Glycine--tRNA ligase (EC 6.1.1.14) (Glycyl-tRNA synthetase) (GlyRS) (glyQS), Bacteroides thetaiotaomicron

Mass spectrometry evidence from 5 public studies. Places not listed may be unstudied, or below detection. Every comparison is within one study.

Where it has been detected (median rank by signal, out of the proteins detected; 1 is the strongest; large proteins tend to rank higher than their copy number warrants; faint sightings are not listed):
- cultured cells; #200 of 1900 (4 studies, 160 to 290)
- cultured cells (Bacteroides thetaiotaomicron with Agathobacter rectalis); #230 of 2000 (1 study)

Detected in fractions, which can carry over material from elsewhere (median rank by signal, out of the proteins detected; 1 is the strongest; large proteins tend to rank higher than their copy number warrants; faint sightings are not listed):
- cultured cells, membranes; #500 of 3200 (1 study)

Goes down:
- Bacteroides thetaiotaomicron VPI-5482 cultures in minimal medium | egg-white protein vs glucose as sole carbon source | 1.9x (n=3)
- Bacteroides thetaiotaomicron VPI-5482 cultures in minimal medium | mucin vs glucose as sole carbon source | 1.6x (n=3)
- Bacteroides thetaiotaomicron VPI-5482 cultures in minimal medium | soy protein vs glucose as sole carbon source | 1.6x (n=3)